**MLP423 (MLP-like protein 423) in Arabidopsis thaliana**

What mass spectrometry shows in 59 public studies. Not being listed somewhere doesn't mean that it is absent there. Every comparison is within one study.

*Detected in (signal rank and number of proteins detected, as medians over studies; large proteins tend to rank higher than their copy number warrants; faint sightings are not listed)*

- whole plant; rank 260 of 4600 (5 studies, 240 to 1100)
- leaf epidermis (Arabidopsis thaliana with Fusarium graminearum); rank 290 of 3600 (1 study)
- shoot; rank 390 of 4100 (6 studies, 110 to 700)
- leaf epidermis; rank 400 of 3700 (1 study)
- rosette; rank 400 of 3100 (4 studies, 360 to 540)
- seedling; rank 470 of 3800 (20 studies, middle half 310 to 710)
- leaf trichomes; rank 320 of 940 (1 study)
- leaf; rank 510 of 2300 (14 studies, middle half 370 to 720)
- seedling (Arabidopsis thaliana with Actinacidiphila cocklensis); rank 880 of 2400 (1 study)
- seedling (Arabidopsis thaliana with Actinacidiphila bryophytorum); rank 930 of 2400 (1 study)
- seed; rank 2100 of 4600 (2 studies, 840 to 3300)

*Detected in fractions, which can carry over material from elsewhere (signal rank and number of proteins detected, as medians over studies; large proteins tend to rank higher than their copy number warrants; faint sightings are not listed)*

- inflorescence, nuclei-enriched extract; rank 590 of 3200 (1 study)
- leaf, membranes; rank 550 of 2600 (1 study)
- cotyledon, soluble fraction; rank 500 of 1800 (1 study)

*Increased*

- dry seeds of Arabidopsis thaliana; YFP-AFP2 overexpression vs dwa1 dwa2 double mutant, both in dwa1 dwa2 background: 42x (n=3)
- leaves of 5-week-old Arabidopsis thaliana Col-0 plants; 8 h high light vs normal light: 1.6x (n=4)
- seeds of Arabidopsis thaliana Col-0; 48 h vs 26 h after imbibition: 3x (n=3)
- seeds of Arabidopsis thaliana Col-0; 72 h vs 48 h after imbibition: 33x (n=3)
- whole seedlings of Arabidopsis thaliana Col-0 grown 3 days in the dark; 12 h white light vs 0 h (etiolated): 1.5x (n=3)
- whole seedlings of Arabidopsis thaliana Col-0 grown 3 days in the dark; 24 h white light vs 0 h (etiolated): 1.8x (n=3)
- whole seedlings of Arabidopsis thaliana Col-0 grown 3 days in the dark; 48 h white light vs 0 h (etiolated): 3.1x (n=3)
- whole seedlings of Arabidopsis thaliana Col-0 grown 3 days in the dark; 72 h white light vs 0 h (etiolated): 3.8x (n=3)
- whole seedlings of Arabidopsis thaliana Col-0 grown 3 days in the dark; 96 h white light vs 0 h (etiolated): 4.1x (n=3)
- 3-day-old Arabidopsis thaliana seedlings; bpg2 mutant with heterozygous uS10c deletion vs wild type: 1.7x (n=3)
- 6-day-old Arabidopsis thaliana Col-0 seedlings; lincomycin vs untreated, in Col-0: 3.2x (n=3)
- 6-day-old Arabidopsis thaliana gun1-102 mutant seedlings; lincomycin vs untreated, in gun1-102 mutant: 1.8x (n=3)

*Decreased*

- rosette leaves of hydroponically grown Arabidopsis thaliana Col-0 plants; simultaneous copper and iron deficiency vs control: 1.6x (n=4)
- whole Arabidopsis thaliana plants; var1-1 mutant vs wild type, under cold stress at 12 °C: 2.3x (n=3)

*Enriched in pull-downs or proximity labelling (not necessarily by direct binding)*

- anti-GFP pull-downs from nuclear extracts of induced inflorescences of Arabidopsis thaliana pSPL:SPL-GFP pAP1:AP1-GR ap1 cal plants at 9 days after induction vs nuclear extracts of induced inflorescences of Arabidopsis thaliana pSPL:SPL-GFP pAP1:AP1-GR ap1 cal plants at 9 days after induction; SPL-GFP anti-GFP pull-down vs input: 8.2x (n=4)
- transgenic Arabidopsis thaliana seedlings expressing TurboID fusions, grown 16 days on 14N or 15N medium; BIN2-YFP-TurboID vs YFP-YFP-TurboID proximity labeling: 5x (n=2)
- streptavidin pull-downs from biotin-treated Arabidopsis thaliana seedlings expressing TurboID fusions; ACINUS ΔRSB-TurboID pull-down vs YFP-TurboID control: 3.1x (n=3)

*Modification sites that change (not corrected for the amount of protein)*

- K68 ubiquitination (K-ε-GG) (Q93VR4): 10-day-old Arabidopsis thaliana seedlings; dexamethasone (10 µM, 6 h, VND7 induction) vs mock, in VND7-VP16-GR line: 1.8x lower (n=4)